## Ovis aries EEF1D, Elongation factor 1-delta

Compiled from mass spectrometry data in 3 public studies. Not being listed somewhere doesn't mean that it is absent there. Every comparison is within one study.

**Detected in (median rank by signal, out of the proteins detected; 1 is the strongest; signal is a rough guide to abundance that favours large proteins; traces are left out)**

lymphatic muscle cells [#440 of 770 (1 study)]
liver [#1900 of 3400 (1 study)]

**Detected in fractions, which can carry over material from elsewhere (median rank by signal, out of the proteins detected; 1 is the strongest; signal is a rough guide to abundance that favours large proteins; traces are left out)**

amniotic epithelial cells, culture medium [#490 of 2400 (1 study)]